# Slc4a4 (Electrogenic sodium bicarbonate cotransporter 1), Rattus norvegicus

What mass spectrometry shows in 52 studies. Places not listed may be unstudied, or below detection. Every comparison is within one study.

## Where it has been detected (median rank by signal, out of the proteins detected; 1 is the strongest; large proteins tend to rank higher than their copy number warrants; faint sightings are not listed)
- cerebellum molecular layer [rank 140 of 5100 (1 study)]
- cerebellar white matter [rank 180 of 4900 (1 study)]
- spinal dorsal horn [rank 120 of 1700 (1 study)]
- trigeminal ganglion [rank 230 of 4800 (1 study)]
- medial amygdala [rank 230 of 4500 (1 study)]
- glomerulus [rank 280 of 6200 (1 study)]
- spinal cord [rank 280 of 5500 (4 studies, 160 to 380)]
- lateral septum [rank 270 of 3800 (1 study)]
- kidney tubules [rank 420 of 5900 (1 study)]
- kidney [rank 360 of 4000 (6 studies, 180 to 590)]
- brain [rank 340 of 3200 (9 studies, middle half 230 to 730)]
- neocortex [rank 390 of 3300 (1 study)]
- hippocampus [rank 480 of 4200 (10 studies, middle half 310 to 620)]
- nucleus accumbens [rank 600 of 5900 (2 studies, 200 to 1000)]
- cerebral cortex [rank 610 of 3900 (1 study)]
- frontal cortex [rank 740 of 5800 (2 studies, 600 to 880)]
- medial prefrontal cortex [rank 910 of 4500 (1 study)]
- oligodendrocyte precursor cells [rank 1300 of 3400 (1 study)]
- cochlea [rank 1100 of 2000 (1 study)]
- INS-1E cells [rank 2700 of 10000 (1 study)]
- cortical neurons [rank 2300 of 4700 (1 study)]
- neurointermediate lobe of pituitary [rank 3200 of 7400 (2 studies, 3000 to 3400)]
- liver [rank 3300 of 5600 (2 studies, 1800 to 4800)]
- heart [rank 4200 of 6700 (1 study)]

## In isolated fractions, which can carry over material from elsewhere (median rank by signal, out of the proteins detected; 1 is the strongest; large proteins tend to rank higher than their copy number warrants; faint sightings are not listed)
- prefrontal cortex, synaptosomes [rank 140 of 1800 (1 study)]
- frontal cortex, synaptosomes [rank 390 of 6700 (1 study)]
- outer renal cortex, depleted of abundant proteins [rank 200 of 1500 (1 study)]
- hippocampus, synaptoneurosomes [rank 350 of 3800 (1 study)]
- striatum, membranes [rank 330 of 2400 (1 study)]
- hippocampus, synaptosomes [rank 360 of 2100 (1 study)]
- juxtamedullary renal cortex, depleted of abundant proteins [rank 370 of 1500 (1 study)]
- INS-1E cells, membranes [rank 1600 of 9300 (1 study)]
- INS-1E cells, nucleus [rank 1900 of 9300 (1 study)]

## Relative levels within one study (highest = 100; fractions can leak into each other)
- brain 100, kidney 72
- kidney 100, lung 1
- fractions of INS-1E cells: membranes 100, nucleus 98, whole 51

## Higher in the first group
- hypoxia-ischemia with placebo vs sham surgery — right brain hemisphere of postnatal day 7 Wistar rat pups — 1.7x (n=12)
- bile acid diet (1% w/w, 10 days) vs control diet — colonic epithelial cells isolated from male Wistar Munich rats — 1.5x (n=5)

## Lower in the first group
- Tbx18 transduction vs GFP transduction — neonatal rat ventricular myocytes in culture — 1.4x (n=5)

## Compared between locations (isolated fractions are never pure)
- synaptic vesicle fraction vs synaptosome fraction — Rattus norvegicus brain — 1.8x lower (n=3)
- brain vs liver — Rattus norvegicus — quantified only in brain (n=3)
- membrane fraction vs total lysate — Rattus norvegicus INS-1E cells — 1.6x higher (n=3)
- nucleus vs total lysate — Rattus norvegicus INS-1E cells — 1.8x higher (n=3)
- kidney vs lung — Rattus norvegicus — 36x higher (n=8, technical repeats)
- kidney vs liver — Rattus norvegicus — quantified only in kidney (n=3)
- liver vs brain — Rattus norvegicus — 57x lower (n=8, technical repeats)
- lung vs kidney — Rattus norvegicus — 73x lower (n=4)
- testis vs kidney — Rattus norvegicus — quantified only in kidney (n=4)

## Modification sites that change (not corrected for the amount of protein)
- S1069 phosphorylation (Q9JI66): cyclosporine A (3 days) vs saline vehicle — kidney of Wistar rats — 1.8x higher (n=4)
- S1069 phosphorylation (Q9JI66): cyclosporine A (3 weeks) vs saline vehicle — kidney of Wistar rats — 1.9x higher (n=4)